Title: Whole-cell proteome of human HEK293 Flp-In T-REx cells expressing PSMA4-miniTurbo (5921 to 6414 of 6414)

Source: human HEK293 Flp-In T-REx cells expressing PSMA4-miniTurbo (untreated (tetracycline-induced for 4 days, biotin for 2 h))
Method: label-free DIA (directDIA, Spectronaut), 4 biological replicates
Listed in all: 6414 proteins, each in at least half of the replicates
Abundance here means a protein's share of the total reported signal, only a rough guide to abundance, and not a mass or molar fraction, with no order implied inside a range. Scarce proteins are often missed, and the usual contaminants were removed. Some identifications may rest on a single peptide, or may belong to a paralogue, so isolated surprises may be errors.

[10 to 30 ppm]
Phospholipid-transporting ATPase ABCA3 (ABCA3); Acetyl-CoA carboxylase 2 (ACACB); A disintegrin and metalloproteinase with thrombospondin motifs 1 (ADAMTS1); Zinc finger protein AEBP2 (AEBP2); Aftiphilin (AFTPH); Agrin (AGRN); Protein AHNAK2 (AHNAK2); A-kinase anchor protein 11 (AKAP11).
5-aminolevulinate synthase, non-specific, mitochondrial (ALAS1); Angiomotin (AMOT); Ankyrin repeat domain-containing protein 11 (ANKRD11); Ankyrin repeat domain-containing protein 39 (ANKRD39); AP-4 complex subunit epsilon-1 (AP4E1); Adenomatous polyposis coli protein (APC); Cotranscriptional regulator ARB2A (ARB2A); ADP-ribosylation factor 3 (ARF3).
Rho GTPase-activating protein 21 (ARHGAP21); Rho guanine nucleotide exchange factor 11 (ARHGEF11); Rho guanine nucleotide exchange factor 18 (ARHGEF18); Arylsulfatase A (ARSA); Protein ARV1 (ARV1); Cyclic AMP-dependent transcription factor ATF-6 alpha (ATF6); Attractin (ATRN); BRCA1-associated RING domain protein 1 (BARD1).
Bromodomain adjacent to zinc finger domain protein 2A (BAZ2A); BCL11 transcription factor A (BCL11A); BCL-6 corepressor-like protein 1 (BCORL1); Beclin-1 (BECN1); Bridge-like lipid transfer protein family member 3B (BLTP3B); Breast cancer type 1 susceptibility protein (BRCA1); Transcription factor IIIB 90 kDa subunit (BRF1); Fanconi anemia group J protein (BRIP1).
Mitotic checkpoint serine/threonine-protein kinase BUB1 (BUB1); BUD13 homolog (BUD13); Uncharacterized protein C1orf21 (C1orf21); Phospholipid transfer protein C2CD2L (C2CD2L); Mitochondrial protein C2orf69 (C2orf69); Splicing factor Cactin (CACTIN); Calcium/calmodulin-dependent protein kinase kinase 2 (CAMKK2); Calpain-15 (CAPN15).
Protein CASC3 (CASC3); 3-oxoacyl-[acyl-carrier-protein] reductase (CBR4); Coiled-coil domain-containing protein 18 (CCDC18); Coiled-coil domain-containing protein 186 (CCDC186); Coiled-coil domain-containing protein 82 (CCDC82); Girdin (CCDC88A); Cerebral cavernous malformations 2 protein (CCM2); Cyclin-dependent kinase 13 (CDK13).
Cyclin-dependent kinase 19 (CDK19); DNA replication factor Cdt1 (CDT1); CCAAT/enhancer-binding protein beta (CEBPB); Centromere-associated protein E (CENPE); Centrosomal protein of 152 kDa (CEP152); Centrosomal protein of 170 kDa protein B (CEP170B); Centrosomal protein of 192 kDa (CEP192); Centrosome-associated protein 350 (CEP350).
Centrosomal protein of 78 kDa (CEP78); Cingulin (CGN); Chromatin assembly factor 1 subunit A (CHAF1A); Choline dehydrogenase, mitochondrial (CHDH); Claspin (CLSPN); Clusterin (CLU); Metal transporter CNNM2 (CNNM2); Metal transporter CNNM4 (CNNM4).
Contactin-associated protein 1 (CNTNAP1); Cordon-bleu protein-like 1 (COBLL1); Collagen alpha-1(II) chain (COL2A1); Collagen alpha-1(IV) chain (COL4A1); Centrosomal P4.1-associated protein (CPAP); Carnitine O-palmitoyltransferase 1, liver isoform (CPT1A); Carnitine O-acetyltransferase (CRAT); Cyclic AMP-responsive element-binding protein 5 (CREB5).
Very large A-kinase anchor protein (CRYBG3); Death-associated protein kinase 3 (DAPK3); Doublecortin domain-containing protein 2 (DCDC2); DNA cross-link repair 1A protein (DCLRE1A); Disco-interacting protein 2 homolog A (DIP2A); DmX-like protein 2 (DMXL2); DNA (cytosine-5)-methyltransferase 3A (DNMT3A); Protein DOP1A (DOP1A).
Histone-lysine N-methyltransferase, H3 lysine-79 specific (DOT1L); Segment polarity protein dishevelled homolog DVL-3 (DVL3); Epidermal growth factor receptor (EGFR); EH domain-containing protein 3 (EHD3); EP300-interacting inhibitor of differentiation 1 (EID1); Eukaryotic translation initiation factor 2-alpha kinase 1 (EIF2AK1); ETS-related transcription factor Elf-1 (ELF1); Elongator complex protein 5 (ELP5).
BRCA2-interacting transcriptional repressor EMSY (EMSY); Band 4.1-like protein 5 (EPB41L5); Ephrin type-B receptor 2 (EPHB2); DNA excision repair protein ERCC-6 (ERCC6); Steroid hormone receptor ERR1 (ESRRA); Ecotropic viral integration site 5 protein homolog (EVI5); Ena/VASP-like protein (EVL); Exocyst complex component 6B (EXOC6B).
Protein phosphatase EYA4 (EYA4); Serine protease FAM111B (FAM111B); Protein FAM171A1 (FAM171A1); Protein FAM193A (FAM193A); Tumor necrosis factor receptor superfamily member 6 (FAS); Filamin-binding LIM protein 1 (FBLIM1); F-box only protein 28 (FBXO28); F-box only protein 38 (FBXO38).
Fibroblast growth factor receptor 1 (FGFR1/FGFR4/FGFR3); Polyphosphoinositide phosphatase (FIG4); Formin-2 (FMN2); Formin-like protein 2 (FMNL2); Forkhead box protein O1 (FOXO1); Forkhead box protein P1 (FOXP1); Forkhead box protein P4 (FOXP4); Ferritin light chain (FTL).
GDP-fucose protein O-fucosyltransferase 4 (FUT11); Transcription factor GATA-4 (GATA4); GRIP and coiled-coil domain-containing protein 1 (GCC1); Gametogenetin-binding protein 2 (GGNBP2); Gap junction alpha-1 protein (GJA1); Glycerate kinase (GLYCTK); G-protein coupled receptor-associated sorting protein 2 (GPRASP2); G protein-regulated inducer of neurite outgrowth 3 (GPRIN3).
Gasdermin-E (GSDME); General transcription factor IIH subunit 2-like protein (GTF2H2C); Guanylate cyclase soluble subunit beta-1 (GUCY1B1); Intracellular hyaluronan-binding protein 4 (HABP4); E3 ubiquitin-protein ligase HECW2 (HECW2); Protein HEXIM2 (HEXIM2); HLA class I histocompatibility antigen, B alpha chain (HLA-B); SWI/SNF-related matrix-associated actin-dependent regulator of chromatin subfamily E member 1-related (HMG20B).
3-hydroxy-3-methylglutaryl-coenzyme A reductase (HMGCR); High mobility group nucleosome-binding domain-containing protein 3 (HMGN3); Heat shock factor protein 2 (HSF2); Little elongation complex subunit 1 (ICE1); Little elongation complex subunit 2 (ICE2); Intraflagellar transport protein 172 homolog (IFT172); Insulin-like growth factor-binding protein 2 (IGFBP2); Inhibitor of growth protein 2 (ING2).
Type II inositol 1,4,5-trisphosphate 5-phosphatase (INPP5B); Inositol hexakisphosphate kinase 1 (IP6K1); Interferon-stimulated 20 kDa exonuclease-like 2 (ISG20L2); Protein ITPRID2 (ITPRID2); Tyrosine-protein kinase JAK1 (JAK1); KN motif and ankyrin repeat domain-containing protein 1 (KANK1); KN motif and ankyrin repeat domain-containing protein 2 (KANK2); Histone acetyltransferase KAT5 (KAT5).
Histone acetyltransferase KAT6A (KAT6A); ER lumen protein-retaining receptor 2 (KDELR2); Lysine-specific demethylase 3A (KDM3A); Lysine-specific demethylase 4B (KDM4B); Kinesin-like protein KIF15 (KIF15); Kinesin-like protein KIF16B (KIF16B); Lethal(3)malignant brain tumor-like protein 2 (L3MBTL2); Laminin subunit alpha-5 (LAMA5).
La-related protein 1B (LARP1B); Serine/threonine-protein kinase LATS1 (LATS1); Low-density lipoprotein receptor (LDLR); LIM and calponin homology domains-containing protein 1 (LIMCH1); LIM domain only protein 7 (LMO7); DISP complex protein LRCH3 (LRCH3); Leucine-rich repeat protein 1 (LRR1); Mastermind-like protein 1 (MAML1).
Mitogen-activated protein kinase kinase kinase 2 (MAP3K2); MAP kinase-activated protein kinase 5 (MAPKAPK5); Induced myeloid leukemia cell differentiation protein Mcl-1 (MCL1); Mediator of RNA polymerase II transcription subunit 13-like (MED13L); Mediator of RNA polymerase II transcription subunit 25 (MED25); Methyltransferase-like 26 (METTL26); MAX gene-associated protein (MGA); E3 ubiquitin-protein ligase MGRN1 (MGRN1).
Midnolin (MIDN); Mitoguardin 1 (MIGA1); Protein AF-10 (MLLT10); Protein AF-9 (MLLT3); Protein AF-17 (MLLT6); Max-like protein X (MLX); Magnesium transporter MRS2 homolog, mitochondrial (MRS2); Myocardin-related transcription factor B (MRTFB).
Metallothionein-1X (MT1X); Mdm2-binding protein (MTBP); Microtubule cross-linking factor 2 (MTCL2); Methionyl-tRNA formyltransferase, mitochondrial (MTFMT); Myotubularin-related protein 12 (MTMR12); Protein MTSS 2 (MTSS2); Myb-related protein B (MYBL2); Unconventional myosin-X (MYO10).
Unconventional myosin-IXa (MYO9A); Neuron navigator 1 (NAV1); ATP-dependent (S)-NAD(P)H-hydrate dehydratase (NAXD); Nuclear receptor coactivator 2 (NCOA2); Nucleolus and neural progenitor protein (NEPRO); Nuclear factor related to kappa-B-binding protein (NFRKB); Transcriptional repressor NF-X1 (NFX1); NHS-like protein 1 (NHSL1).
Nicotinamide/nicotinic acid mononucleotide adenylyltransferase 1 (NMNAT1); Nucleolar protein 3 (NOL3); Carboxyl-terminal PDZ ligand of neuronal nitric oxide synthase protein (NOS1AP); Nuclear receptor subfamily 2 group C member 1 (NR2C1); Nuclear receptor subfamily 2 group C member 2 (NR2C2); COUP transcription factor 1 (NR2F1); Histone-lysine N-methyltransferase, H3 lysine-36 specific (NSD1); ORC ubiquitin ligase 1 (OBI1).
Centriole and centriolar satellite protein OFD1 (OFD1); 3-oxoacyl-[acyl-carrier-protein] synthase, mitochondrial (OXSM); Phosphoprotein associated with glycosphingolipid-enriched microdomains 1 (PAG1); Beta-parvin (PARVB); InaD-like protein (PATJ); Proprotein convertase subtilisin/kexin type 6 (PCSK6); Phagosome assembly factor 1 (PHAF1); Polyhomeotic-like protein 1 (PHC1).
Pleckstrin homology-like domain family A member 3 (PHLDA3); Pleckstrin homology-like domain family B member 1 (PHLDB1); GPI ethanolamine phosphate transferase 1 (PIGN); Phosphoinositide 3-kinase adapter protein 1 (PIK3AP1); Phosphatidylinositol 3-kinase regulatory subunit alpha (PIK3R1); 1-phosphatidylinositol 3-phosphate 5-kinase (PIKFYVE); E3 ubiquitin-protein ligase Praja-2 (PJA2); 1-phosphatidylinositol 4,5-bisphosphate phosphodiesterase beta-1 (PLCB1).
Pleckstrin homology domain-containing family A member 7 (PLEKHA7); Pleckstrin homology domain-containing family G member 3 (PLEKHG3); Pancreatic progenitor cell differentiation and proliferation factor (PPDPF); Inositol hexakisphosphate and diphosphoinositol-pentakisphosphate kinase 1 (PPIP5K1); Protein phosphatase 1 regulatory subunit 21 (PPP1R21); Neurabin-1 (PPP1R9A); Serine/threonine-protein phosphatase 4 regulatory subunit 3B (PPP4R3B); PR domain zinc finger protein 10 (PRDM10).
Serine/threonine-protein kinase D3 (PRKD3); Proline-rich protein 12 (PRR12); Proline-rich protein 36 (PRR36); Proline-rich protein 5 (PRR5); Presenilin-2 (PSEN2); Pentatricopeptide repeat-containing protein 2, mitochondrial (PTCD2); Parathymosin (PTMS); Tyrosine-protein phosphatase non-receptor type 18 (PTPN18).
Peroxisomal membrane protein 4 (PXMP4); Glutamine and serine-rich protein 1 (QSER1); Coiled-coil domain-containing protein R3HCC1L (R3HCC1L); Rab11 family-interacting protein 2 (RAB11FIP2); Ras-related protein Rab-33B (RAB33B); Ras-related protein Rab-43 (RAB43); DNA repair and recombination protein RAD54-like (RAD54L); RalA-binding protein 1 (RALBP1).
RB1-inducible coiled-coil protein 1 (RB1CC1); Putative ribosome-binding factor A, mitochondrial (RBFA); RNA-binding protein 20 (RBM20); RNA-binding protein 47 (RBM47); Roquin-1 (RC3H1); RING finger and CHY zinc finger domain-containing protein 1 (RCHY1); E3 ubiquitin-protein ligase RFWD3 (RFWD3); DNA-binding protein RFX7 (RFX7).
Rhomboid domain-containing protein 2 (RHBDD2); Serine/threonine-protein kinase RIO3 (RIOK3); Receptor-interacting serine/threonine-protein kinase 1 (RIPK1); E3 ubiquitin-protein ligase RLIM (RLIM); RecQ-mediated genome instability protein 1 (RMI1); E3 ubiquitin-protein ligase RNF10 (RNF10); E3 ubiquitin-protein ligase RNF115 (RNF115); Pseudouridylate synthase RPUSD4, mitochondrial (RPUSD4).
Ras-related GTP-binding protein D (RRAGD); Ras-responsive element-binding protein 1 (RREB1); Protein S100-A9 (S100A9); Protein salvador homolog 1 (SAV1); Polycomb protein SCMH1 (SCMH1); Selenocysteine insertion sequence-binding protein 2 (SECISBP2); Selenoprotein S (SELENOS); Sentrin-specific protease 2 (SENP2).
Sentrin-specific protease 6 (SENP6); Secretion-regulating guanine nucleotide exchange factor (SERGEF); Probable helicase senataxin (SETX); Signal-induced proliferation-associated 1-like protein 3 (SIPA1L3); Tyrosine-protein phosphatase non-receptor type substrate 1 (SIRPA); Solute carrier family 12 member 6 (SLC12A6); Solute carrier family 12 member 7 (SLC12A7); Sulfate transporter (SLC26A2).
Proton myo-inositol cotransporter (SLC2A13); Solute carrier family 38 member 10 (SLC38A10); Slit homolog 2 protein (SLIT2); Small integral membrane protein 13 (SMIM13); Ankyrin repeat domain-containing protein SOWAHC (SOWAHC); Spindle and centriole-associated protein 1 (SPICE1); Protein spire homolog 1 (SPIRE1); Sterol regulatory element-binding protein 2 (SREBF2).
SLIT-ROBO Rho GTPase-activating protein 1 (SRGAP1); Serine racemase (SRR); SS18-like protein 2 (SS18L2); AMSH-like protease (STAMBPL1); Serine/threonine-protein kinase 17B (STK17B); Supervillin (SVIL); Synaptojanin-2 (SYNJ2); KICSTOR complex protein SZT2 (SZT2).
Transcription initiation factor TFIID subunit 1 (TAF1); Transcription initiation factor TFIID subunit 2 (TAF2); Protein TANC1 (TANC1); Transport and Golgi organization protein 6 homolog (TANGO6); TBC1 domain family member 22B (TBC1D22B); TBC1 domain family member 25 (TBC1D25); Transcription factor 12 (TCF12); Transcription factor 20 (TCF20).
Transcription factor E2-alpha (TCF3); Transcriptional enhancer factor TEF-1 (TEAD1); Tectonin beta-propeller repeat-containing protein 1 (TECPR1); Teneurin-3 (TENM3); Terminal nucleotidyltransferase 4B (TENT4B); Testis-expressed protein 2 (TEX2); Trimethylguanosine synthase (TGS1); Peroxynitrite isomerase THAP4 (THAP4).
Treslin (TICRR); Transmembrane and coiled-coil domain-containing protein 6 (TMCO6); Transmembrane protein 135 (TMEM135); Tumor necrosis factor receptor superfamily member 10D (TNFRSF10D); Trinucleotide repeat-containing gene 6A protein (TNRC6A); Trinucleotide repeat-containing gene 6C protein (TNRC6C); Tubulin polyglutamylase complex subunit 1 (TPGS1); E3 ubiquitin-protein ligase TRIM56 (TRIM56).
tRNA dimethylallyltransferase (TRIT1); Probable tRNA (uracil-O(2)-)-methyltransferase (TRMT44); Zinc finger transcription factor Trps1 (TRPS1); E3 ubiquitin-protein ligase TTC3 (TTC3); Tetratricopeptide repeat protein 39A (TTC39A); Transcription termination factor 1 (TTF1); Tyrosine-protein kinase receptor TYRO3 (TYRO3); Ubiquitin-conjugating enzyme E2 E2 (UBE2E2).
Ubinuclein-2 (UBN2); UBX domain-containing protein 8 (UBXN8); Serine/threonine-protein kinase ULK1 (ULK1); Ubiquitin carboxyl-terminal hydrolase 32 (USP32); Ubiquitin carboxyl-terminal hydrolase 33 (USP33); Ubiquitin carboxyl-terminal hydrolase 34 (USP34); Ubiquitin carboxyl-terminal hydrolase 54 (USP54); Vascular endothelial zinc finger 1 (VEZF1).
Vezatin (VEZT); WD repeat and FYVE domain-containing protein 3 (WDFY3); WD repeat-containing protein 19 (WDR19); GATOR2 complex protein WDR59 (WDR59); WD repeat-containing protein 74 (WDR74); WD repeat domain-containing protein 83 (WDR83); WD repeat-containing protein 89 (WDR89); Protein YAE1 homolog (YAE1).
YEATS domain-containing protein 2 (YEATS2); Zinc finger and BTB domain-containing protein 11 (ZBTB11); Zinc finger and BTB domain-containing protein 21 (ZBTB21); Zinc finger CCCH domain-containing protein 8 (ZC3H8); AN1-type zinc finger protein 2B (ZFAND2B); AN1-type zinc finger protein 3 (ZFAND3); mRNA decay activator protein ZFP36L2 (ZFP36L2); Zinc fingers and homeoboxes protein 1 (ZHX1).
Zinc finger protein ZIC 5 (ZIC5); Zinc finger protein 106 (ZNF106); Zinc finger protein 148 (ZNF148); Zinc finger protein 184 (ZNF184); Zinc finger protein 217 (ZNF217); Zinc finger protein 260 (ZNF260); Zinc finger protein 316 (ZNF316); Zinc finger protein 324A (ZNF324).
Zinc finger protein 503 (ZNF503); Zinc finger protein 507 (ZNF507); Zinc finger protein 511 (ZNF511); Zinc finger protein 516 (ZNF516); Zinc finger protein 608 (ZNF608); Zinc finger protein 609 (ZNF609); Zinc finger protein 644 (ZNF644); Zinc finger protein 668 (ZNF668).
Zinc finger protein 8 (ZNF8); Zinc finger protein 829 (ZNF829).

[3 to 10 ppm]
Ankyrin repeat- and BTB/POZ domain-containing protein 3 (ABTB3); A-kinase anchor protein 5 (AKAP5); tRNA (carboxymethyluridine(34)-5-O)-methyltransferase ALKBH8 (ALKBH8); Centrosome-associated protein ALMS1 (ALMS1); Angiomotin-like protein 1 (AMOTL1); AP-5 complex subunit beta-1 (AP5B1); Rho guanine nucleotide exchange factor 28 (ARHGEF28); ATPase family AAA domain-containing protein 2 (ATAD2).
Atrophin-1 (ATN1); BAH and coiled-coil domain-containing protein 1 (BAHCC1); Basal cell adhesion molecule (BCAM); B-cell CLL/lymphoma 9 protein (BCL9); Breast cancer type 2 susceptibility protein (BRCA2); C2 domain-containing protein 3 (C2CD3); Coiled-coil domain-containing protein 117 (CCDC117); Coiled-coil domain-containing protein 8 (CCDC8).
Protein Daple (CCDC88C); Coiled-coil alpha-helical rod protein 1 (CCHCR1); Cyclin-dependent kinase inhibitor 1 (CDKN1A); Cingulin-like protein 1 (CGNL1); Rootletin (CROCC); DEP domain-containing protein 7 (DEPDC7); Dystrophia myotonica WD repeat-containing protein (DMWD); Protein kintoun (DNAAF2).
Transcription factor E2F7 (E2F7); Protein EFR3 homolog A (EFR3A); EP300-interacting inhibitor of differentiation 2 (EID2); Protein FAM117B (FAM117B); Fanconi anemia group E protein (FANCE); Forkhead box protein F2 (FOXF2); Forkhead box protein P2 (FOXP2); Transcriptional activator GLI3 (GLI3).
Histone H2AX (H2AX); Non-histone chromosomal protein HMG-17 (HMGN2); Immediate early response gene 5 protein (IER5); Intraflagellar transport protein 57 homolog (IFT57); Integrin beta-5 (ITGB5); Protein Jumonji (JARID2); Probable JmjC domain-containing histone demethylation protein 2C (JMJD1C); KAT8 regulatory NSL complex subunit 1 (KANSL1).
KAT8 regulatory NSL complex subunit 3 (KANSL3); BTB/POZ domain-containing adapter for CUL3-mediated RhoA degradation protein 3 (KCTD10); Protein TALPID3 (KIAA0586); Kinesin-like protein KIF13A (KIF13A); Centrosomal protein kizuna (KIZ); Histone-lysine N-methyltransferase 2C (KMT2C); Dolichyl-diphosphooligosaccharide--protein glycosyltransferase subunit KCP2 (KRTCAP2); Low-density lipoprotein receptor-related protein 2 (LRP2).
Volume-regulated anion channel subunit LRRC8D (LRRC8D); Mitogen-activated protein kinase kinase kinase kinase 3 (MAP4K3); E3 ubiquitin-protein ligase MARCHF7 (MARCHF7); Histone-lysine N-methyltransferase MECOM (MECOM); Methyl-CpG-binding protein 2 (MECP2); Mediator of RNA polymerase II transcription subunit 7 (MED7); Homeobox protein Meis1 (MEIS1); [F-actin]-monooxygenase MICAL2 (MICAL2).
Myomesin-2 (MYOM2); NK-tumor recognition protein (NKTR); Nucleolar protein 8 (NOL8); GATOR1 complex protein NPRL3 (NPRL3); Mineralocorticoid receptor (NR3C2); Phosphofurin acidic cluster sorting protein 2 (PACS2); Protein mono-ADP-ribosyltransferase PARP4 (PARP4); Polycomb group RING finger protein 3 (PCGF3).
cGMP-specific 3',5'-cyclic phosphodiesterase (PDE5A); All trans-polyprenyl-diphosphate synthase PDSS2 (PDSS2); PHD finger protein 14 (PHF14); PHD finger protein 21A (PHF21A); PH-interacting protein (PHIP); Pituitary homeobox 1 (PITX1); Protein phosphatase 1 regulatory subunit 15B (PPP1R15B); Inactive tyrosine-protein kinase PRAG1 (PRAG1).
tRNA pseudouridine(38/39) synthase (PUS3); PWWP domain-containing protein 2A (PWWP2A); Retinoic acid-induced protein 1 (RAI1); Retinoblastoma-like protein 1 (RBL1); Regulatory factor X-associated protein (RFXAP); Rho family-interacting cell polarization regulator 1 (RIPOR1); Zinc finger protein Rlf (RLF); E3 ubiquitin-protein ligase RNF169 (RNF169).
E3 ubiquitin-protein ligase RNF34 (RNF34); RWD domain-containing protein 2A (RWDD2A); Protein sidekick-2 (SDK2); Semenogelin-1 (SEMG1); Histone-lysine N-methyltransferase SETD5 (SETD5); Protein SHQ1 homolog (SHQ1); Signal-induced proliferation-associated 1-like protein 1 (SIPA1L1); Signal-induced proliferation-associated 1-like protein 2 (SIPA1L2).
Solute carrier family 26 member 6 (SLC26A6); Zinc transporter ZIP9 (SLC39A9); SWI/SNF-related matrix-associated actin-dependent regulator of chromatin subfamily D member 3 (SMARCD3); Sorbin and SH3 domain-containing protein 1 (SORBS1); Transcription factor SOX-4 (SOX4); Spatacsin (SPG11); Transforming acidic coiled-coil-containing protein 2 (TACC2); Protein TASOR 2 (TASOR2).
52 kDa repressor of the inhibitor of the protein kinase (THAP12); Trinucleotide repeat-containing gene 18 protein (TNRC18); Trafficking protein particle complex subunit 14 (TRAPPC14); E3 ubiquitin-protein ligase TRIM38 (TRIM38); Tetratricopeptide repeat protein 17 (TTC17); Ubinuclein-1 (UBN1); Ubiquitin carboxyl-terminal hydrolase 46 (USP46); Serine/threonine-protein kinase WNK2 (WNK2).
Wilms tumor protein 1-interacting protein (WTIP); YY1-associated protein 1 (YY1AP1); Zinc finger and BTB domain-containing protein 24 (ZBTB24); Palmitoyltransferase ZDHHC6 (ZDHHC6); Zinc finger homeobox protein 3 (ZFHX3); Zinc finger homeobox protein 4 (ZFHX4); Zinc finger FYVE domain-containing protein 9 (ZFYVE9); 5'-3' DNA helicase ZGRF1 (ZGRF1).
Zinc finger protein with KRAB and SCAN domains 4 (ZKSCAN4); Zinc finger protein 280C (ZNF280C); Zinc finger protein 292 (ZNF292); Zinc finger protein 3 (ZNF3); Zinc finger protein 483 (ZNF483); Zinc finger protein 689 (ZNF689); Zinc finger protein 770 (ZNF770).

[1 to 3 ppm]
Zinc finger protein 40 (HIVEP1); Intraflagellar transport protein 88 homolog (IFT88); Kinesin-like protein KIF3C (KIF3C); Core histone macro-H2A.2 (MACROH2A2); RNA-binding protein MEX3B (MEX3B); MORC family CW-type zinc finger protein 4 (MORC4); ORM1-like protein 1 (ORMDL1); ProSAAS (PCSK1N); R3H domain-containing protein 1 (R3HDM1); Retroelement silencing factor 1 (RESF1); Protein Shroom3 (SHROOM3); Zinc finger protein 746 (ZNF746).

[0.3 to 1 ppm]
Securin (PTTG1).